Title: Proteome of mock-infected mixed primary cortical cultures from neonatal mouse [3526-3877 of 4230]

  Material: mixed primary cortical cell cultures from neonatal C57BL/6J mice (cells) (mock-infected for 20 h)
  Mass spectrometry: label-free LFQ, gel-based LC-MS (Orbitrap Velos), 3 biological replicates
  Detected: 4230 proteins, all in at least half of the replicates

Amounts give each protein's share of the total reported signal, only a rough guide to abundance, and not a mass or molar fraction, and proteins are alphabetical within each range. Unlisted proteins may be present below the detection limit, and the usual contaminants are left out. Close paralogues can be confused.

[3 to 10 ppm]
symbol,protein_id,protein
Aars2,Q14CH7,"Alanine--tRNA ligase, mitochondrial"
Abcb8,Q9CXJ4,Mitochondrial potassium channel ATP-binding subunit
Abcc4,E9Q236,ATP-binding cassette sub-family C member 4
Acbd5,Q5XG73,Acyl-CoA-binding domain-containing protein 5
Actr3b,Q641P0,Actin-related protein 3B
Adam17,Q9Z0F8,Disintegrin and metalloproteinase domain-containing protein 17
Adgrg1,Q8K209,Adhesion G-protein coupled receptor G1
Adgrl1,Q80TR1,Adhesion G protein-coupled receptor L1
Adgrl2,Q8JZZ7,Adhesion G protein-coupled receptor L2
Adgrl3,D3YU23,Latrophilin-3
Agfg2,Q80WC7,Arf-GAP domain and FG repeat-containing protein 2
Agpat1,O35083,1-acyl-sn-glycerol-3-phosphate acyltransferase alpha
Ahsa2,Q8N9S3,Activator of 90 kDa heat shock protein ATPase homolog 2
Aida,Q8C4Q6,"Axin interactor, dorsalization-associated protein"
Aip,O08915,AH receptor-interacting protein
Akap8,Q9DBR0,A-kinase anchor protein 8
Akt2,Q60823,RAC-beta serine/threonine-protein kinase
Aktip,Q64362,AKT-interacting protein
Aldh16a1,Q571I9,Aldehyde dehydrogenase family 16 member A1
Alg9,Q8VDI9,"Alpha-1,2-mannosyltransferase ALG9"
Alpl,P09242,"Alkaline phosphatase, tissue-nonspecific isozyme"
Als2,Q920R0,Alsin
Amacr,O09174,Alpha-methylacyl-CoA racemase
Angel2,Q8K1C0,Protein angel homolog 2
Ap3m2,Q8R2R9,AP-3 complex subunit mu-2
Arfgap1,Q9EPJ9,ADP-ribosylation factor GTPase-activating protein 1
Arfgap3,Q9D8S3,ADP-ribosylation factor GTPase-activating protein 3
Arfgef1,G3X9K3,Brefeldin A-inhibited guanine nucleotide-exchange protein 1
Arfip2,Q8K221,Arfaptin-2
Armh3,Q6PD19,Armadillo-like helical domain-containing protein 3
Armt1,A6H630,Damage-control phosphatase ARMT1
As3mt,Q91WU5,Arsenite methyltransferase
Atl2,Q6PA06,Atlastin-2
Atp6ap1,Q9R1Q9,V-type proton ATPase subunit S1
Avl9,Q80U56,Late secretory pathway protein AVL9 homolog
Bcap29,Q61334,B-cell receptor-associated protein 29
Bloc1s1,O55102,Biogenesis of lysosome-related organelles complex 1 subunit 1
Bloc1s2,Q9CWG9,Biogenesis of lysosome-related organelles complex 1 subunit 2
Bnip1,Q6QD59,Vesicle transport protein SEC20
Borcs5,Q9D920,BLOC-1-related complex subunit 5
Brd4,Q9ESU6,Bromodomain-containing protein 4
Btd,Q8CIF4,Biotinidase
Ca8,P28651,Carbonic anhydrase-related protein
Calb1,P12658,Calbindin
Camkv,Q3UHL1,CaM kinase-like vesicle-associated protein
Camsap2,Q8C1B1,Calmodulin-regulated spectrin-associated protein 2
Cars2,Q8BYM8,"Probable cysteine--tRNA ligase, mitochondrial"
Ccdc124,Q9D8X2,Coiled-coil domain-containing protein 124
Ccdc40,Q8BI79,Coiled-coil domain-containing protein 40
Ccdc93,Q7TQK5,Coiled-coil domain-containing protein 93
Ccnk,O88874,Cyclin-K
Ccny,Q8BGU5,Cyclin-Y
Cd2bp2,Q9CWK3,CD2 antigen cytoplasmic tail-binding protein 2
Cd44,P15379,CD44 antigen
Cdh13,Q9WTR5,Cadherin-13
Cdk9,Q99J95,Cyclin-dependent kinase 9
Cert1,Q9EQG9,Ceramide transfer protein
Cfap36,Q8C6E0,Cilia- and flagella-associated protein 36
Chd3,E9Q614,Chromodomain helicase DNA binding protein 3
Chga,P26339,Chromogranin-A
Cln5,Q3UMW8,Bis(monoacylglycero)phosphate synthase CLN5
Cmtm6,Q9CZ69,CKLF-like MARVEL transmembrane domain-containing protein 6
Cnot3,Q8K0V4,CCR4-NOT transcription complex subunit 3
Cog7,Q3UM29,Conserved oligomeric Golgi complex subunit 7
Col12a1,Q60847,Collagen alpha-1(XII) chain
Cpne4,Q8BLR2,Copine-4
Cracd,Q5PR69,Capping protein-inhibiting regulator of actin dynamics
Crebbp,P45481,Histone lysine acetyltransferase CREBBP
Cryl1,Q99KP3,Lambda-crystallin homolog
Ctcf,Q61164,Transcriptional repressor CTCF
Cwc22,Q8C5N3,Pre-mRNA-splicing factor CWC22 homolog
Cwf19l1,Q8CI33,CWF19-like protein 1
Dab2ip,Q3UHC7,Disabled homolog 2-interacting protein
Dcun1d2,Q8BZJ7,DCN1-like protein 2
Dennd4c,A6H8H2,DENN domain-containing protein 4C
Dip2a,Q8BWT5,Disco-interacting protein 2 homolog A
Dnaja4,Q9JMC3,DnaJ homolog subfamily A member 4
Dnajc2,P54103,DnaJ homolog subfamily C member 2
Dnmt3a,O88508,DNA (cytosine-5)-methyltransferase 3A
Dpcd,Q8BPA8,Protein DPCD
Dvl2,Q60838,Segment polarity protein dishevelled homolog DVL-2
Echdc2,Q3TLP5,"Enoyl-CoA hydratase domain-containing protein 2, mitochondrial"
Edil3,O35474,EGF-like repeat and discoidin I-like domain-containing protein 3
Elmod2,Q8BGF6,ELMO domain-containing protein 2
Elp6,Q8BK75,Elongator complex protein 6
Endog,O08600,"Endonuclease G, mitochondrial"
Epb41,P48193,Protein 4.1
Ephb2,P54763,Ephrin type-B receptor 2
Exd2,Q8VEG4,Exonuclease 3'-5' domain-containing protein 2
Exoc5,Q3TPX4,Exocyst complex component 5
Extl3,Q9WVL6,Exostosin-like 3
Fads1,Q920L1,Acyl-CoA (8-3)-desaturase
Fars2,Q99M01,"Phenylalanine--tRNA ligase, mitochondrial"
Fkbp11,Q9D1M7,Peptidyl-prolyl cis-trans isomerase FKBP11
Fnbp1,Q80TY0,Formin-binding protein 1
Focad,A2AKG8,Focadhesin
Fut11,Q8BHC9,GDP-fucose protein O-fucosyltransferase 4
Gabbr1,Q9WV18,Gamma-aminobutyric acid type B receptor subunit 1
Galk2,Q68FH4,N-acetylgalactosamine kinase
Galm,Q8K157,Galactose mutarotase
Galnt16,Q9JJ61,Polypeptide N-acetylgalactosaminyltransferase 16
Gan,Q8CA72,Gigaxonin
Gas7,Q60780,Growth arrest-specific protein 7
Gca,Q8VC88,Grancalcin
Gigyf2,Q6Y7W8,GRB10-interacting GYF protein 2
Gla,P51569,Alpha-galactosidase A
Gnaz,O70443,Guanine nucleotide-binding protein G(z) subunit alpha
Gng7,Q61016,Guanine nucleotide-binding protein G(I)/G(S)/G(O) subunit gamma-7
Gnpnat1,Q9JK38,Glucosamine 6-phosphate N-acetyltransferase
Golim4,Q8BXA1,Golgi integral membrane protein 4
Golm1,Q91XA2,Golgi membrane protein 1
Golph3l,Q8R088,Golgi phosphoprotein 3-like
Gpc4,P51655,Glypican-4
Grwd1,Q810D6,Glutamate-rich WD repeat-containing protein 1
Gtf2f2,Q8R0A0,General transcription factor IIF subunit 2
Gtf3c5,Q8R2T8,General transcription factor 3C polypeptide 5
Hacd2,Q9D3B1,Very-long-chain (3R)-3-hydroxyacyl-CoA dehydratase 2
Hars2,Q99KK9,"Histidine--tRNA ligase, mitochondrial"
Hbs1l,Q69ZS7,HBS1-like protein
Hddc2,Q3SXD3,5'-deoxynucleotidase HDDC2
Hectd3,Q3U487,E3 ubiquitin-protein ligase HECTD3
Hpf1,Q8CFE2,Histone PARylation factor 1
Hspa12a,Q8K0U4,Heat shock 70 kDa protein 12A
Ikbip,Q9DBZ1,Inhibitor of nuclear factor kappa-B kinase-interacting protein
Ikbkg,O88522,NF-kappa-B essential modulator
Inpp5f,Q8CDA1,Phosphatidylinositide phosphatase SAC2
Inppl1,Q6P549,"Phosphatidylinositol 3,4,5-trisphosphate 5-phosphatase 2"
Ints7,Q7TQK1,Integrator complex subunit 7
Itga1,Q3V3R4,Integrin alpha-1
Itgb2,P11835,Integrin beta-2
Itpr2,Q9Z329,"Inositol 1,4,5-trisphosphate-gated calcium channel ITPR2"
Kdm2a,P59997,Lysine-specific demethylase 2A
Kin,Q8K339,DNA/RNA-binding protein KIN17
Klc4,Q9DBS5,Kinesin light chain 4
Ksr1,Q61097,Kinase suppressor of Ras 1
Large1,Q9Z1M7,Xylosyl- and glucuronyltransferase LARGE1
Lars2,Q8VDC0,"Probable leucine--tRNA ligase, mitochondrial"
Lrba,Q9ESE1,Lipopolysaccharide-responsive and beige-like anchor protein
Lrrn1,Q61809,Leucine-rich repeat neuronal protein 1
Ly6h,Q9WUC3,Lymphocyte antigen 6H
Lyz2,P08905,Lysozyme C-2
Mad1l1,Q9WTX8,Mitotic spindle assembly checkpoint protein MAD1
Maea,Q4VC33,E3 ubiquitin-protein transferase MAEA
Manba,Q8K2I4,Beta-mannosidase
Manea,Q6NXH2,"Glycoprotein endo-alpha-1,2-mannosidase"
Mboat2,Q8R3I2,Membrane-bound glycerophospholipid O-acyltransferase 2
Med24,Q99K74,Mediator of RNA polymerase II transcription subunit 24
Med8,Q9D7W5,Mediator of RNA polymerase II transcription subunit 8
Mov10,P23249,Putative helicase MOV-10
Mri1,Q9CQT1,Methylthioribose-1-phosphate isomerase
Mrps11,Q9DCA2,Small ribosomal subunit protein uS11m
Myl9,Q9CQ19,Myosin regulatory light polypeptide 9
Naa20,P61600,N-alpha-acetyltransferase 20
Nck1,Q99M51,SH2/SH3 adapter protein Nck1
Nfkb1,P25799,Nuclear factor NF-kappa-B p105 subunit
Nol3,Q9D1X0,Nucleolar protein 3
Nop2,Q922K7,28S rRNA (cytosine-C(5))-methyltransferase
Nrxn2,E9Q7X7,Neurexin-2
Nub1,P54729,NEDD8 ultimate buster 1
Nup58,Q8R332,Nucleoporin p58/p45
Obsl1,D3YYU8,Obscurin-like protein 1
Os9,Q8K2C7,Protein OS-9
P2rx4,Q9JJX6,P2X purinoceptor 4
Pak3,Q61036,Serine/threonine-protein kinase PAK 3
Patz1,Q5NBY9,POZ (BTB) and AT hook-containing zinc finger 1
Pcbp4,P57724,Poly(rC)-binding protein 4
Pcdh9,F8VPK8,Protocadherin 9
Pcdha4,O88689,Protocadherin alpha-4
Pcid2,Q8BFV2,PCI domain-containing protein 2
Pcm1,Q9R0L6,Pericentriolar material 1 protein
Pdcd11,Q6NS46,Protein RRP5 homolog
Pef1,Q8BFY6,Peflin
Pex5,O09012,Peroxisomal targeting signal 1 receptor
Pgghg,Q8BP56,Protein-glucosylgalactosylhydroxylysine glucosidase
Pi4ka,E9Q3L2,Phosphatidylinositol 4-kinase alpha
Pigu,Q8K358,GPI-anchor transamidase component PIGU
Pik3r4,Q8VD65,Phosphoinositide 3-kinase regulatory subunit 4
Pisd,Q8BSF4,"Phosphatidylserine decarboxylase proenzyme, mitochondrial"
Plcl1,Q3USB7,Inactive phospholipase C-like protein 1
Plcxd3,Q8BLJ3,PI-PLC X domain-containing protein 3
Plscr1,Q9JJ00,Phospholipid scramblase 1
Pltp,P55065,Phospholipid transfer protein
Plxdc2,Q9DC11,Plexin domain-containing protein 2
Pnpla8,Q8K1N1,Calcium-independent phospholipase A2-gamma
Pold2,O35654,DNA polymerase delta subunit 2
Polr2i,P60898,DNA-directed RNA polymerase II subunit RPB9
Pou3f3/Pou3f2/Pou3f1,P31361,"POU domain, class 3, transcription factor 3"
Ppfia2,Q8BSS9,Liprin-alpha-2
Ppp1r2,Q9DCL8,Protein phosphatase inhibitor 2
Ppp1r8,Q8R3G1,Nuclear inhibitor of protein phosphatase 1
Prkab1/Prkab2,Q9R078,5'-AMP-activated protein kinase subunit beta-1
Prkdc,P97313,DNA-dependent protein kinase catalytic subunit
Prmt3,Q922H1,Protein arginine N-methyltransferase 3
Psmg2,Q9EST4,Proteasome assembly chaperone 2
Ptpmt1,Q66GT5,Phosphatidylglycerophosphatase and protein-tyrosine phosphatase 1
Ptprj,Q64455,Receptor-type tyrosine-protein phosphatase eta
Pvr,Q8K094,Poliovirus receptor
Pwp1,Q99LL5,Periodic tryptophan protein 1 homolog
Q8VE95,Q8VE95,UPF0598 protein C8orf82 homolog
Qtrt2,B8ZXI1,Queuine tRNA-ribosyltransferase accessory subunit 2
Rfc5,Q9D0F6,Replication factor C subunit 5
Rftn2,Q8CHX7,Raftlin-2
Rgs10,Q9CQE5,Regulator of G-protein signaling 10
Rimoc1,Q8BR90,RAB7A-interacting MON1-CCZ1 complex subunit 1
Rmnd1,Q8CI78,Required for meiotic nuclear division protein 1 homolog
Rnf181,Q9CY62,E3 ubiquitin-protein ligase RNF181
Rrp9,Q91WM3,U3 small nucleolar RNA-interacting protein 2
Rsl1d1,Q8BVY0,Ribosomal L1 domain-containing protein 1
Rtn4ip1,Q924D0,"NAD(P)H oxidoreductase RTN4IP1, mitochondrial"
Rufy2,Q8R4C2,RUN and FYVE domain-containing protein 2
Rundc3a,O08576,RUN domain-containing protein 3A
Rusf1,Q91W34,RUS family member 1
Samd4b,G5E8A7,Sterile alpha motif domain containing 4B
Scamp3,O35609,Secretory carrier-associated membrane protein 3
Scg3,P47867,Secretogranin-3
Sdhaf2,Q8C6I2,"Succinate dehydrogenase assembly factor 2, mitochondrial"
Seh1l,Q8R2U0,Nucleoporin SEH1
Selenow,P63300,Selenoprotein W
Sema4g,Q9WUH7,Semaphorin-4G
Sema7a,Q9QUR8,Semaphorin-7A
Sgsh,Q9EQ08,Heparan N-sulfatase
Sh3glb2,Q8R3V5,Endophilin-B2
Slc12a7,Q9WVL3,Solute carrier family 12 member 7
Slc27a4,Q91VE0,Long-chain fatty acid transport protein 4
Slc30a5,Q8R4H9,Proton-coupled zinc antiporter SLC30A5
Slc35a1,Q61420,CMP-sialic acid transporter
Slc35a2,Q9R0M8,UDP-galactose translocator
Slc38a1,Q8K2P7,Sodium-coupled neutral amino acid symporter 1
Slc44a1,Q6X893,Choline transporter-like protein 1
Smg1,Q8BKX6,Serine/threonine-protein kinase SMG1
Smpd4,Q6ZPR5,Sphingomyelin phosphodiesterase 4
Smyd5,Q3TYX3,Protein-lysine N-trimethyltransferase SMYD5
Snrpc,Q62241,U1 small nuclear ribonucleoprotein C
Snx16,Q8C080,Sorting nexin-16
Snx30,Q8CE50,Sorting nexin-30
Snx7,Q9CY18,Sorting nexin-7
Spast,Q9QYY8,Spastin
Spats2,Q8K1N4,Spermatogenesis-associated serine-rich protein 2
Specc1,Q5SXY1,Cytospin-B
Spg21,Q9CQC8,Maspardin
Stau2,Q8CJ67,Double-stranded RNA-binding protein Staufen homolog 2
Stmn3,O70166,Stathmin-3
Stxbp3,Q60770,Syntaxin-binding protein 3
Sumf1,Q8R0F3,Formylglycine-generating enzyme
Sumf2,Q8BPG6,Inactive C-alpha-formylglycine-generating enzyme 2
Synrg,Q5SV85,Synergin gamma
Tap2,P36371,Antigen peptide transporter 2
Tapt1,Q4VBD2,Transmembrane anterior posterior transformation protein 1
Tatdn1,Q6P8M1,Deoxyribonuclease TATDN1
Tbc1d23,Q8K0F1,TBC1 domain family member 23
Tbc1d9b,Q5SVR0,TBC1 domain family member 9B
Tcof1,O08784,Treacle protein
Tdrd3,Q91W18,Tudor domain-containing protein 3
Tenm3,Q9WTS6,Teneurin-3
Tfcp2,Q9ERA0,Alpha-globin transcription factor CP2
Thnsl2,Q80W22,Threonine synthase-like 2
Thtpa,Q8JZL3,Thiamine-triphosphatase
Thumpd3,P97770,tRNA (guanine(6)-N(2))-methyltransferase THUMP3
Timm10b,Q9WV96,Mitochondrial import inner membrane translocase subunit Tim10 B
Timm17b,Q9Z0V7,Mitochondrial import inner membrane translocase subunit Tim17-B
Timp2,P25785,Metalloproteinase inhibitor 2
Tmcc1,Q69ZZ6,Transmembrane and coiled-coil domains protein 1
Tmem132a,Q922P8,Transmembrane protein 132A
Tmem63b,Q3TWI9,Mechanosensitive cation channel TMEM63B
Tmsb15l,Q8C0W0,Thymosin beta 15b like
Tnrc6a/Tnrc6c,Q3UHK8,Trinucleotide repeat-containing gene 6A protein
Tor1b,Q9ER41,Torsin-1B
Tox/Tox3/Tox4,Q66JW3,Thymocyte selection-associated high mobility group box protein TOX
Tpd52,Q62393,Tumor protein D52
Tppp,Q7TQD2,Tubulin polymerization-promoting protein
Tprg1l,Q9DBS2,Tumor protein p63-regulated gene 1-like protein
Trappc2l,Q9JME7,Trafficking protein particle complex subunit 2-like protein
Trim32,Q8CH72,E3 ubiquitin-protein ligase TRIM32
Trim67,Q505D9,Tripartite motif-containing protein 67
Trmt61a,Q80XC2,tRNA (adenine(58)-N(1))-methyltransferase catalytic subunit TRMT61A
Tsen15,Q8R3W5,tRNA-splicing endonuclease subunit Sen15
Ttc3,O88196,E3 ubiquitin-protein ligase TTC3
Tulp3,O88413,Tubby-related protein 3
Tyms,P07607,Thymidylate synthase
Ubqln4,Q99NB8,Ubiquilin-4
Uevld,Q3U1V6,Ubiquitin-conjugating enzyme E2 variant 3
Urm1,Q9D2P4,Ubiquitin-related modifier 1
Use1,Q9CQ56,Vesicle transport protein USE1
Usp24,B1AY13,Ubiquitin carboxyl-terminal hydrolase 24
Vps11,Q91W86,Vacuolar protein sorting-associated protein 11 homolog
Vps13a,Q5H8C4,Intermembrane lipid transfer protein VPS13A
Vps39,Q8R5L3,Vam6/Vps39-like protein
Wdr11,Q8K1X1,WD repeat-containing protein 11
Wdr33,Q8K4P0,pre-mRNA 3' end processing protein WDR33
Wdr44,Q6NVE8,WD repeat-containing protein 44
Wnk1,P83741,Serine/threonine-protein kinase WNK1
Yipf6,Q8BR70,Protein YIPF6
Ypel5,P62700,Protein yippee-like 5
Yy1/Yy2,Q00899,Transcriptional repressor protein YY1
Zer1,Q80ZJ6,Protein zer-1 homolog
Zhx2,Q8C0C0,Zinc fingers and homeoboxes protein 2
Znfx1,Q8R151,NFX1-type zinc finger-containing protein 1
Zranb2,Q9R020,Zinc finger Ran-binding domain-containing protein 2

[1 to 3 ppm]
gene,accession,protein
5730455P16Rik,Q9CYI0,Protein Njmu-R1
Afg3l1,Q920A7,Mitochondrial inner membrane m-AAA protease component AFG3L1
Agrn,A2ASQ1,Agrin
Aph1a,Q8BVF7,Gamma-secretase subunit APH-1A
Arhgap18,Q8K0Q5,Rho GTPase-activating protein 18
Arl10,Q9QXJ4,ADP-ribosylation factor-like protein 10
Borcs7,Q9CRC6,BLOC-1-related complex subunit 7
Cdc40,Q9DC48,Pre-mRNA-processing factor 17
Cebpzos,Q8BTE5,Protein CEBPZOS
Chlsn,Q9CXL3,Cholesin
Creb1,Q01147,Cyclic AMP-responsive element-binding protein 1
Cygb,Q9CX80,Cytoglobin
Ehmt1,Q5DW34,Histone-lysine N-methyltransferase EHMT1
Ehmt2,Q9Z148,Histone-lysine N-methyltransferase EHMT2
Eif2ak2,Q03963,"Interferon-induced, double-stranded RNA-activated protein kinase"
Fndc3b,Q6NWW9,Fibronectin type III domain-containing protein 3B
Golga1,Q9CW79,Golgin subfamily A member 1
Gpsm1,Q6IR34,G-protein-signaling modulator 1
Grk2,Q99MK8,Beta-adrenergic receptor kinase 1
Igbp1,Q61249,Immunoglobulin-binding protein 1
Ints1,Q6P4S8,Integrator complex subunit 1
Klhl9/Klhl13,Q6ZPT1,Kelch-like protein 9
Micu1,Q8VCX5,"Calcium uptake protein 1, mitochondrial"
Morf4l1,P60762,Mortality factor 4-like protein 1
Myorg,Q69ZQ1,Myogenesis-regulating glycosidase
Ngly1,Q9JI78,Peptide-N(4)-(N-acetyl-beta-glucosaminyl)asparagine amidase
Nlgn1,Q99K10,Neuroligin-1
Pank3/Pank2/Pank1,Q8R2W9,Pantothenate kinase 3
Pola2,P33611,DNA polymerase alpha subunit B
Prpf40b,Q80W14,Pre-mRNA-processing factor 40 homolog B
Psd3,Q2PFD7,PH and SEC7 domain-containing protein 3
Psme3ip1,Q91WE2,PSME3-interacting protein
Ptn,P63089,Pleiotrophin
Q5EBG8,Q5EBG8,Uncharacterized protein C1orf50 homolog
Sart1,Q9Z315,U4/U6.U5 tri-snRNP-associated protein 1
Sec24a,Q3U2P1,Protein transport protein Sec24A
Slc25a17,O70579,Peroxisomal membrane protein PMP34
Slc2a13,Q3UHK1,Proton myo-inositol cotransporter
Slc7a2,P18581,Cationic amino acid transporter 2
Snap29,Q9ERB0,Synaptosomal-associated protein 29
Sorcs1,Q9JLC4,VPS10 domain-containing receptor SorCS1
Spns1,Q8R0G7,Protein spinster homolog 1
Sppl2a,Q9JJF9,Signal peptide peptidase-like 2A
Stxbp5,Q8K400,Syntaxin-binding protein 5
Surf2,P09926,Surfeit locus protein 2
Terf2ip,Q91VL8,Telomeric repeat-binding factor 2-interacting protein 1
Timm29,Q8BGX2,Mitochondrial import inner membrane translocase subunit Tim29
Tmem132b,F7BAB2,Transmembrane protein 132B
Tom1l1,Q923U0,TOM1-like protein 1
Tor2a,Q8R1J9,Torsin-2A
Trappc1,Q5NCF2,Trafficking protein particle complex subunit 1
Trmt6,Q8CE96,tRNA (adenine(58)-N(1))-methyltransferase non-catalytic subunit TRM6
Washc1,Q8VDD8,WASH complex subunit 1
Zyg11b,Q3UFS0,Protein zyg-11 homolog B